# LOC100800956 (FAS1 domain-containing protein), Glycine max [I1JQB4]

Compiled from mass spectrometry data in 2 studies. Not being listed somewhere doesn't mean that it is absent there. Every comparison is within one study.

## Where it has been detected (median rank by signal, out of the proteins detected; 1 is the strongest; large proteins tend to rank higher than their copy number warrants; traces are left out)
* seed	no. 1700 of 3500 (1 study)
* root	no. 3800 of 5500 (1 study)

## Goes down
* flooding (2 days) vs non-flooded, in mutant line, in roots including hypocotyl of 4-day-old soybean seedlings, flooding-tolerant mutant line: 5.9× (n=3)